## SCML4 Sex comb on midleg-like protein 4 in Homo sapiens

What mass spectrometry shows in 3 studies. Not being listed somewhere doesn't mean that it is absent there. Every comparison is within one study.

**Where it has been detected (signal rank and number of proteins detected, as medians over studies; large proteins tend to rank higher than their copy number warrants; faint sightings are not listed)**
SK-MEL-28 cells: no. 7000 of 11000 (1 study)

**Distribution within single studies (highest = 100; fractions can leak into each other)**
Kasumi-9 cells 100, MHH-CALL-2 cells 91, LC4-1 cells 80, P30-OHKUBO cells 58, down to DND-41 cells 12

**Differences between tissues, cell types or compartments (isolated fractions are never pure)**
Homo sapiens CD4+ T cells; nucleus vs cytosol, resting cells: 2.8x higher (n=3)